# Saccharomyces cerevisiae YPL107W – UPF0651 protein YPL107W, mitochondrial

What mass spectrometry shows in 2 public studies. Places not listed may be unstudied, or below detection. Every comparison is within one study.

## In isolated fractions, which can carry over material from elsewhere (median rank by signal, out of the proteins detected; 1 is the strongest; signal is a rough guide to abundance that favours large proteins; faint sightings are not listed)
* cultured cells, mitochondria: no. 580 of 2800 (1 study)

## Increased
* whole cells of Saccharomyces cerevisiae strain BY4741; oleate vs glucose as carbon source: 2.5x (n=4)

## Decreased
* mitochondria isolated from Saccharomyces cerevisiae YPH499 cells; 37 °C vs 23 °C in wild type: 2.9x (n=4)